Arabidopsis thaliana At4g36440 G-protein coupled receptor [AT4G36440]

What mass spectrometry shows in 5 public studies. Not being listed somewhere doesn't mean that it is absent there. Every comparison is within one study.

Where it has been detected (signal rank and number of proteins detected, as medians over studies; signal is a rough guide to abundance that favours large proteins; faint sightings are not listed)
- root  rank 3500 of 6400 (2 studies, 2900 to 4000)
- seedling  rank 3700 of 5700 (2 studies, 3400 to 4100)

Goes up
- carbon starvation vs control with carbon, in Arabidopsis thaliana Col-0 plants: 3.7-fold (n=4)
- carbon starvation vs control with carbon, in atg7 knockout, in Arabidopsis thaliana plants: quantified only in atg7 carbon starvation (n=4)

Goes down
- 72 h white light vs 0 h (etiolated), in whole seedlings of Arabidopsis thaliana Col-0 grown 3 days in the dark: 1.7-fold (n=3)
- 96 h white light vs 0 h (etiolated), in whole seedlings of Arabidopsis thaliana Col-0 grown 3 days in the dark: 2.2-fold (n=3)